# Bos taurus ESYT1 Extended synaptotagmin 1 [A0JN43]

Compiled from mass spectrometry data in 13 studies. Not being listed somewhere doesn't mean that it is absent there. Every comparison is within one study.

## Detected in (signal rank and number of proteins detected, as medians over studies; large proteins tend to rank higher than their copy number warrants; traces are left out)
• embryo: #18 of 1700 (1 study)
• 8-12 cell embryo: #28 of 1600 (1 study)
• 4-6 cell embryo: #32 of 1600 (1 study)
• granulosa cells: #240 of 4100 (1 study)
• foodcrust: #64 of 230 (1 study)
• oocytes: #130 of 560 (1 study)
• MDBK cells: #380 of 3100 (1 study)
• MDBK cells (Bos taurus with Caprine alphaherpesvirus 1): #380 of 3100 (1 study)
• blastocyst: #470 of 2200 (2 studies, 140 to 800)
• myoblasts: #710 of 4800 (1 study)
• kidney: #920 of 5200 (1 study)
• arcuate nucleus: #1100 of 4300 (1 study)
• submandibular gland: #1100 of 3100 (1 study)
• corpus luteum: #830 of 1700 (1 study)
• rumen epithelium: #1900 of 3000 (1 study)

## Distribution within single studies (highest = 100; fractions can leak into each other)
• 8-12 cell embryo 100, 4-6 cell embryo 95, blastocyst 37

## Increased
• conventional differentiation medium vs undifferentiated myoblasts in myoblast medium [primary bovine myoblast lines derived from skeletal muscle and expanded in culture]: 1.5x (n=2)

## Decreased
• blastocyst vs 8-12 cell stage [pools of 4 in vivo-developed embryos from Holstein donor cows]: 4.3x (n=4)